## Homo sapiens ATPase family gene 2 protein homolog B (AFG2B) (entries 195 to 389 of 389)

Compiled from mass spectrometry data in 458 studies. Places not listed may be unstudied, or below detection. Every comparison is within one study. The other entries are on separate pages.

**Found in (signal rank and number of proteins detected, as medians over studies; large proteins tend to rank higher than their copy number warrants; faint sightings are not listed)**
• KYSE-270 cells: rank 4300 of 8300 (1 study)
• DU145 cells: rank 3800 of 6200 (2 studies, 3400 to 4200)
• A549 cells (Homo sapiens with Human adenovirus C serotype 5): rank 3600 of 5600 (1 study)
• Huh7 cells: rank 4100 of 7500 (8 studies, middle half 3800 to 4400)
• bone marrow mesenchymal stromal cells: rank 3700 of 5800 (1 study)
• A549-ACE2 cells: rank 3900 of 6300 (1 study)
• induced pluripotent stem cells: rank 4300 of 7900 (11 studies, middle half 3900 to 4600)
• TIG-3 cells: rank 4000 of 6700 (1 study)
• jejunal mucosa: rank 3900 of 6400 (1 study)
• HepG2 cells: rank 4400 of 8200 (8 studies, middle half 3900 to 4900)
• HMy2.C1R cells: rank 4300 of 7700 (1 study)
• U937 cells: rank 4100 of 6800 (2 studies, 3700 to 4400)
• U251 cells: rank 4000 of 6600 (2 studies, 3700 to 4300)
• bone marrow mesenchymal stem cells: rank 4100 of 7100 (1 study)
• skin: rank 3600 of 5400 (1 study)
• iPSC-derived neurons: rank 4500 of 8200 (2 studies, 3300 to 5600)
• LPS141 cells: rank 4000 of 6600 (1 study)
• LP-1 cells: rank 4500 of 8100 (1 study)
• OCI-AML2 cells: rank 3900 of 6100 (1 study)
• HEL cells: rank 3700 of 5500 (1 study)
• hepatic stellate cells: rank 4000 of 6400 (1 study)
• KCNR cells: rank 4700 of 8700 (1 study)
• SEM cells: rank 4500 of 8100 (1 study)
• BLM cells: rank 4400 of 7700 (1 study)
• BE(2)-C cells: rank 4300 of 7400 (1 study)
• cholangiocytes: rank 4300 of 7500 (1 study)
• medulloblastoma tumor: rank 4600 of 8300 (1 study)
• neural stem cells: rank 4600 of 8400 (2 studies)
• LNCaP AI cells: rank 4100 of 6700 (1 study)
• MAST109 cells: rank 4700 of 8700 (1 study)
• fibroblasts (Homo sapiens with human cytomegalovirus): rank 4100 of 6600 (1 study)
• HMC3 cells: rank 4500 of 8100 (2 studies, 3900 to 5200)
• NB4 cells: rank 3900 of 6000 (1 study)
• lung: rank 5000 of 9800 (2 studies, 4100 to 5800)
• heart left ventricle: rank 3700 of 5500 (1 study)
• colon organoids: rank 4400 of 7500 (1 study)
• Panc-1 cells: rank 4500 of 7800 (3 studies, 3300 to 4600)
• LNCaP cells: rank 4100 of 6500 (4 studies, 3700 to 4400)
• luminal progenitor cells: rank 3900 of 5800 (1 study)
• SK-N-BE(2) cells (Homo sapiens with Human alphaherpesvirus 3): rank 3800 of 5600 (1 study)
• adrenal gland: rank 4200 of 6900 (2 studies, 3600 to 4900)
• colorectal tumor: rank 4600 of 8000 (2 studies, 3600 to 5600)
• Ewing sarcoma cells: rank 4400 of 7300 (1 study)
• skin tumor: rank 4100 of 6500 (1 study)
• EOL-1 cells: rank 3900 of 5900 (1 study)
• HEL92.1.7 cells: rank 3900 of 5800 (1 study)
• 293T cells (Homo sapiens with Severe acute respiratory syndrome coronavirus 2): rank 4500 of 7600 (1 study)
• tumor pericytes: rank 3800 of 5600 (1 study)
• MRC-5 cells (Homo sapiens with Simian adenovirus Y25 with Severe acute respiratory syndrome coronavirus 2): rank 4000 of 5900 (1 study)
• breast: rank 4400 of 7300 (1 study)
• 293T cells: rank 4500 of 7600 (1 study)
• bone marrow plasma cells: rank 4000 of 5900 (1 study)
• PLB-985 cells: rank 4000 of 5900 (1 study)
• Caco-2 cells (Homo sapiens with Severe acute respiratory syndrome coronavirus 2): rank 4100 of 6300 (2 studies, 3300 to 4900)
• Huh7 cells (Homo sapiens with MERS coronavirus): rank 4300 of 6900 (1 study)
• SNU-423 cells: rank 4200 of 6600 (1 study)
• colorectal cancer organoids: rank 4100 of 6200 (1 study)
• HFFF2 cells (Homo sapiens with Human betaherpesvirus 5): rank 4300 of 6800 (1 study)
• SET-2 cells: rank 4000 of 5900 (1 study)
• mesangial cells: rank 4300 of 6800 (1 study)
• UT-7 cells: rank 4000 of 5900 (1 study)
• Flp-In T-REx 293 cells: rank 4800 of 8300 (1 study)
• T-REx-293 cells: rank 4400 of 7100 (2 studies, 3200 to 5600)
• MRC-5 cells: rank 4000 of 5900 (1 study)
• WM239A cells: rank 4400 of 7200 (1 study)
• dermal microvascular endothelial cells: rank 4300 of 6700 (2 studies, 4200 to 4400)
• cardiac organoids: rank 4300 of 6600 (1 study)
• SW620 cells: rank 4700 of 7900 (1 study)
• Mast97 cells: rank 4900 of 8700 (1 study)
• hESC-derived organoids: rank 4500 of 7200 (1 study)
• medulloblastoma: rank 4600 of 7700 (2 studies, 4500 to 4800)
• telencephalic organoids: rank 4100 of 5900 (1 study)
• DAOY cells: rank 4500 of 7000 (1 study)
• kidney cortex: rank 4200 of 6200 (1 study)
• Huh7 cells (Homo sapiens with Severe acute respiratory syndrome coronavirus 2): rank 4700 of 7600 (1 study)
• ovarian clear cell carcinoma cells: rank 4200 of 6100 (1 study)
• SW1463 cells: rank 5000 of 8600 (1 study)
• iPSC-derived retinal pigment epithelium: rank 4700 of 7600 (1 study)
• choroid plexus organoids: rank 4300 of 6300 (1 study)
• synovial fibroblasts: rank 4200 of 6000 (1 study)
• H460 cells: rank 4400 of 6500 (1 study)
• TT cells: rank 4900 of 8100 (1 study)
• induced neurons: rank 4700 of 7600 (3 studies, 4000 to 5900)
• Hep3B2.1-7 cells: rank 4400 of 6600 (1 study)
• cerebral organoids: rank 4600 of 7300 (2 studies, 4400 to 4900)
• endothelial colony forming cells: rank 5000 of 8300 (1 study)
• Calu-3 cells (Homo sapiens with Severe acute respiratory syndrome coronavirus 2): rank 4700 of 7400 (3 studies, 4600 to 4900)
• EA.hy926 cells: rank 4900 of 7900 (2 studies, 4400 to 5300)
• KM12SM cells: rank 4500 of 6700 (1 study)
• Caco-2 cells: rank 4600 of 7100 (2 studies, 4400 to 4900)
• ovarian tumor: rank 5200 of 8900 (1 study)
• CD8+ CAR-T cells: rank 4400 of 6400 (1 study)
• gastric cancer cell lines: rank 4800 of 7500 (1 study)
• HFFF2 cells: rank 4500 of 6700 (1 study)
• A431 cells: rank 5000 of 8000 (2 studies)
• CD34+ hematopoietic stem/progenitor cells: rank 4700 of 7000 (1 study)
• NCI-H660 cells: rank 5500 of 9500 (1 study)
• K029A cells: rank 4600 of 6600 (1 study)
• transplanted colon organoids: rank 4700 of 6700 (1 study)
• QBI-293 cells: rank 4800 of 7000 (1 study)
• SW1990 cells: rank 4800 of 7000 (1 study)
• SU.86.86 cells: rank 5200 of 7900 (1 study)
• iPSC-derived neural cells: rank 5300 of 8300 (1 study)
• mobilized peripheral blood CD34+ cells: rank 5300 of 8300 (1 study)
• NCI-H1975 cells: rank 5200 of 7900 (1 study)
• VCaP cells: rank 5000 of 7100 (1 study)
• leukemic stem/progenitor cells: rank 5200 of 7800 (1 study)
• COR-L24 cells: rank 5500 of 8500 (1 study)
• microglia: rank 5000 of 7200 (1 study)
• head and neck squamous cell carcinoma tumor: rank 6100 of 9200 (1 study)
• iPSC-derived macrophages: rank 6200 of 9100 (1 study)
• Merkel cell carcinoma xenograft tumor (Homo sapiens with Mus musculus): rank 6900 of 11000 (1 study)

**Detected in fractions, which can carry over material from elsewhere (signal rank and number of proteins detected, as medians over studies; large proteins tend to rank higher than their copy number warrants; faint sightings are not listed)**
• RPE1 cells, chromatin: rank 1100 of 4600 (1 study)
• fibroblasts, cytosol: rank 1700 of 6100 (1 study)
• fibroblasts, cytosol (Homo sapiens with Murine respirovirus): rank 1700 of 5900 (1 study)

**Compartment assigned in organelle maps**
• nucleus: U2OS cells, Flp-In 293 cells, HEK293 cells, CFBE41o- cells

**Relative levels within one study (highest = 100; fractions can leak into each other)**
• SUM149PT cells 100, HCC38 cells 77, CAL-51 cells 71, T47D cells 63, down to MCF7 cells 49
• A375 cells 100, RPMI-7951 cells 73, G-361 cells 59, SH-4 cells 56, down to SK-MEL-3 cells 18
• HuH-1 cells 100, HepG2 cells 78, HuH-6 cells 77, SNU-182 cells 72, down to Hep3B cells 36
• NCI-H2030 cells 100, K562 cells 92, SK-MEL-147 cells 90, Jurkat cells 86, down to MCF7 cells 40
• HuH-1 cells 100, HepG2 cells 78, Huh-6 cells 77, PH5CM-LTb1 cells 73, down to Hep3B cells 36
• fractions of neural stem cells: nucleus 100, whole 34, cytosol 28
• K562 cells 100, MOLM-16 cells 45, NOMO-1 cells 36
• fractions of HEK293T cells: SEC61b-positive ER membrane vesicles 100, microsomes 56, whole 46
• fractions of MDA-MB-231 cells: small extracellular vesicles 100, large extracellular vesicles 37, blebbisomes 22, motile vesicles 20

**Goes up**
• dBET6-resistant vs parental — human A1847 ovarian cancer cells — 1.8x (n=4)
• CR-1-31-B (10 nM, 36 h) vs DMSO — BRAF-inhibitor-resistant human A375R melanoma cells selected with PLX4032 — 1.6x (n=4)
• EBV infection (4 days) vs uninfected — primary B cells isolated from human peripheral blood and cultured — 1.3x (n=3)
• SARS-CoV-2 infection (24 h) vs mock — human Calu-3 cells — 1.4x (n=3)
• narciclasine (24 h) vs DMSO — human HMC3 microglial cells — 1.7x (n=3)
• Torin2 (24 h) vs DMSO — human HMC3 microglial cells — 1.8x (n=3)
• chronic BRAF-inhibitor resistant vs parental, both DMSO-treated — human K029A melanoma cells — 2.8x (n=3)

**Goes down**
• gemcitabine (20 nM, 24 h) vs untreated — human A375 melanoma cells — 1.6x (n=3)
• vemurafenib (24 h) vs untreated — human A375 melanoma cells — 1.6x (n=3)
• BRAF-inhibitor-resistant A375R vs parental A375, both DMSO-treated — BRAF-inhibitor-resistant human A375R melanoma cells selected with PLX4032 vs human A375 melanoma cells — 1.5x (n=4)
• cortical organoids (IDMA medium) vs undifferentiated iPSCs — 10-week cortical organoids differentiated from human induced pluripotent stem cells vs human induced pluripotent stem cells (UCLiOO017-A-1 line) — quantified only in iPSC (n=3)
• embryoid bodies vs iPSCs — embryoid bodies differentiated from human hi12 iPSCs vs human hi12 induced pluripotent stem cells — 1.4x (n=3)
• gefitinib-resistant HCC827/GR vs parental HCC827 — human HCC827 lung adenocarcinoma cells — 1.6x (n=3)
• day 7 vs day 0 of differentiation — human imBMEP-A immortalized bone marrow erythroid progenitor cells — 3.9x (n=8)
• induced hepatocytes vs iPSCs, both control — induced hepatocytes differentiated from human iPSCs in culture vs human induced pluripotent stem cells — quantified only in iPSC control (n=5)
• day 17 of differentiation vs day 0 — human induced pluripotent stem cells differentiated into keratinocytes in culture — 1.7x (n=5)
• day 10 of neuronal differentiation vs undifferentiated iPSCs — human KOLF2.1J iPSCs differentiated into neurons in culture — 2x (n=5)
• day 14 of neuronal differentiation vs undifferentiated iPSCs — human KOLF2.1J iPSCs differentiated into neurons in culture — 2.4x (n=5)
• day 21 of neuronal differentiation vs undifferentiated iPSCs — human KOLF2.1J iPSCs differentiated into neurons in culture — 2.4x (n=5)
• day 28 of neuronal differentiation vs undifferentiated iPSCs — human KOLF2.1J iPSCs differentiated into neurons in culture — 2.4x (n=5)
• day 7 of differentiation vs day 0 iPSCs — human Ff-I01 iPSCs differentiated into hepatocyte-like cells in 2D culture — 1.4x (n=3)
• day 13 of differentiation vs day 0 iPSCs — human Ff-I01 iPSCs differentiated into hepatocyte-like cells in 2D culture — 1.5x (n=3)
• day 17 of differentiation vs day 0 iPSCs — human Ff-I01 iPSCs differentiated into hepatocyte-like cells in 2D culture — 2.4x (n=2)
• day 21 of differentiation vs day 0 iPSCs — human Ff-I01 iPSCs differentiated into hepatocyte-like cells in 2D culture — 2x (n=3)
• basal-out suspension culture vs Matrigel culture, both in differentiation medium for 6 days — human jejunal enteroids derived from adult stem cells — 2.6x (n=4)
• PMA vs untreated, in SNORD91A-inactivated cells — human K562 cells with SNORD91A gene inactivated — 1.6x (n=4)
• LNCaP prostate cancer cells vs benign RWPE-1 cells, both in MEM — human LNCaP prostate cancer cells vs human RWPE-1 benign prostate epithelial cells — 1.7x (n=3)
• 10 nM R1881 vs ethanol vehicle — human LNCaP cells grown in charcoal-stripped serum medium — 1.6x (n=3)
• day 15 of differentiation vs day 0, wild type — human LUHMES cells differentiated towards neurons in culture — 2.2x (n=3)
• 500 nM brequinar (7 days) vs DMSO — human PaTu-8902 pancreatic cancer cells — 1.7x (n=3)
• 5 uM brequinar (7 days) vs DMSO — human PaTu-8902 pancreatic cancer cells — 1.8x (n=3)
• differentiated vs undifferentiated, wild type — human SH-SY5Y neuroblastoma cells — 1.5x (n=3)
• MZ1-resistant vs parental — human SUM159 breast cancer cells — 1.8x (n=4)
• hypoxia vs normoxia, both at pH 7.4 — human SW1222 colorectal cancer cells — 1.8x (n=3)
• PMA-differentiated M0 macrophages vs undifferentiated THP-1 monocytes — PMA-differentiated human THP-1 macrophages vs human THP-1 cells — 1.6x (n=3)

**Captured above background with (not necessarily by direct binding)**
• 3xFLAG-AMBRA1 pull-down vs 3xFLAG alone, both with pevonedistat — anti-FLAG pull-downs from human CHLA-266 atypical teratoid rhabdoid tumor cells — 2.3x (n=5)
• RAF1 catalytic domain-TurboID vs GFP-TurboID, both in full medium — streptavidin pull-downs of biotinylated proteins from human cells with doxycycline-inducible TurboID fusions — 2.4x (n=3)
• PIH1D1 BioID vs EGFP BioID, with FBS — streptavidin pull-downs of BioID-labelled proteins from human Flp-In T-REx 293 cells — 2x (n=3)
• ADAR1 p110 wild-type bait vs GFP control bait, no interferon — tagged-bait pull-downs from human Flp-In T-REx 293 cells — quantified only in p110 WT untreated (n=3)
• ADAR1 p110 wild-type bait vs GFP control bait, interferon treated — tagged-bait pull-downs from human Flp-In T-REx 293 cells — quantified only in p110 WT IFN (n=3)
• ADAR1 p150 wild-type bait vs GFP control bait, interferon treated — tagged-bait pull-downs from human Flp-In T-REx 293 cells — quantified only in p150 WT IFN (n=3)
• anti-Protrudin immunoprecipitation vs no-antibody control — immunoprecipitates from DSP-crosslinked human HCT116 cells — 2.4x (n=3)
• C1orf109-GFP pull-down vs untagged control — anti-GFP pull-downs from human HCT116 cells — 20x (n=3)
• CINP-GFP pull-down vs untagged control — anti-GFP pull-downs from human HCT116 cells — 27x (n=3)
• UTP4-GFP pull-down vs control — anti-GFP pull-downs from human HCT116 cells — 3.1x (n=3)
• GTPBP4-GFP pull-down vs untagged control — anti-GFP pull-downs from human HCT116 cells — 12x (n=3); this study has 2 more such comparisons
• ZCCHC4-GFP pull-down vs GFP alone — anti-GFP pull-downs from human HEK293 cells expressing ZCCHC4-GFP vs anti-GFP pull-downs from human HEK293 cells expressing GFP — quantified only in ZCCHC4-GFP (n=6)
• GFP-METTL9 pull-down vs GFP alone — GFP-Trap pull-downs from human HEK-293 T-REx Flp-In cells — quantified only in GFP-METTL9 (n=3)
• wild-type HA-N-MYC pull-down vs control pull-down — anti-HA pull-downs from human HEK293 cells — 3.6x (n=2)
• P44L HA-N-MYC pull-down vs control pull-down — anti-HA pull-downs from human HEK293 cells — 3.2x (n=2)
• EPOP C-terminal mutant pull-down vs GFP alone — anti-FLAG pull-downs from human HEK293 cells stably expressing FLAG-HA-EPOP vs anti-FLAG pull-downs from human HEK293 cells stably expressing FLAG-HA-GFP — quantified only in EPOP Cterm mutant (n=4)
• wild-type TTP-APEX2 pull-down vs GFP-APEX2 pull-down — streptavidin pull-downs of APEX2-labelled proteins from human HEK293 cells expressing APEX2-fused constructs — 2.6x (n=3)
• Halo-SAP25 1-200 pull-down vs Halo alone — Halo-tag affinity purifications from transiently transfected human 293T cells — quantified only in SAP25 1-200 (n=2)
• Halo-SAP25 del110-119 pull-down vs Halo alone — Halo-tag affinity purifications from transiently transfected human 293T cells — quantified only in SAP25 del110-119 (n=3)
• TwinStrep-AMPK alpha1 pull-down vs vector control pull-down — Strep affinity pull-downs from human HEK293T cells — 5x (n=3)
• late endosome/lysosome APEX2 (LAMTOR1) vs cytosolic APEX2 (NES) — streptavidin pull-downs of APEX2-biotinylated proteins from human HEK293T cells — 2.1x (n=3)
• CEP70 CC1-2 fragment pull-down vs RAF1 control pull-down — anti-FLAG pull-downs from human HEK293T cells transfected with N-terminal Strep-Flag-tagged constructs — 73x (n=6)
• EV RNA-tagged pull-down vs control, 1 h co-incubation — RNA-binding protein pull-downs from human Jurkat T cells co-incubated with EVs from RBE cells — 2.7x (n=3)
• EV RNA-tagged pull-down vs control, 3 h co-incubation — RNA-binding protein pull-downs from human Jurkat T cells co-incubated with EVs from RBE cells — 5.2x (n=3)
• EV RNA-tagged pull-down vs control, 5 h co-incubation — RNA-binding protein pull-downs from human Jurkat T cells co-incubated with EVs from RBE cells — 4.4x (n=3)
• His6-Max pull-down vs His6-GFP control pull-down — His6-tagged bait pull-downs on m-IMAC columns from human MCF-7 cell lysate — 3.4x (n=3, technical repeats)
• CDK11 pull-down vs rabbit IgG, DMSO-treated cells — pull-downs from nuclear and chromatin lysates of human THP-1 cells — quantified only in CDK11 DMSO (n=3)

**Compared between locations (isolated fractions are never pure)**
• nucleus vs cytosol, resting cells — Homo sapiens CD4+ T cells — 2.6x lower (n=3)
• membrane/organelle fraction vs cytosol, resting cells — Homo sapiens CD4+ T cells — 2.5x lower (n=3)
• microsomes vs cell lysate — human HEK293T cells expressing cleavable epitope-tagged REEP5 — 1.4x higher (n=3)
• HLE cells vs PH5CH hepatocytes — Homo sapiens — 1.5x lower (n=3)
• liver sinusoidal endothelial cells vs hepatocytes — Homo sapiens — 5x higher (n=3)
• MoVes vs small EVs — extracellular vesicles from human MDA-MB-231 breast cancer cells — 4.8x lower (n=3)
• nucleus vs whole cell input — human neural stem cells — 2.7x higher (n=4)
• nucleus vs cytosol — human neural stem cells — 3.4x higher (n=4)